CPQ (Carboxypeptidase Q), Oryctolagus cuniculus

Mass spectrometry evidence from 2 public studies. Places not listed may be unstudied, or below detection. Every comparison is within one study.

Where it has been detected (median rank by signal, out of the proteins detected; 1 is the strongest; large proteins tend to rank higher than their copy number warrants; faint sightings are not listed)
• seminal plasma  #150 of 460 (1 study)
• heart left ventricle  #2400 of 4300 (1 study)

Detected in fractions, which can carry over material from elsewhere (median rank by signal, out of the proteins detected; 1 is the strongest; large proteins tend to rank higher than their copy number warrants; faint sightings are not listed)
• sperm, membranes  #49 of 680 (1 study)